Equus caballus NUTF2 (Nuclear transport factor 2)

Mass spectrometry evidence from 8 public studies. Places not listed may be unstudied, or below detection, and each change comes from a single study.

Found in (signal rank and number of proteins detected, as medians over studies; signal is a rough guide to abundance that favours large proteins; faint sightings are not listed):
- endometrium | #240 of 2000 (1 study)
- right atrium | #550 of 3900 (2 studies, 500 to 600)
- left atrium | #490 of 3100 (3 studies, 350 to 590)
- left ventricle | #600 of 3600 (2 studies, 520 to 670)
- right ventricle | #680 of 4600 (1 study)
- articular cartilage | #760 of 3000 (1 study)
- common digital extensor tendon | #890 of 3800 (1 study)
- seminal plasma | #380 of 550 (1 study)
- superficial digital flexor tendon | #1100 of 4600 (1 study)
- deep digital flexor tendon | #1100 of 3900 (1 study)
- myofibroblasts | #1000 of 3200 (1 study)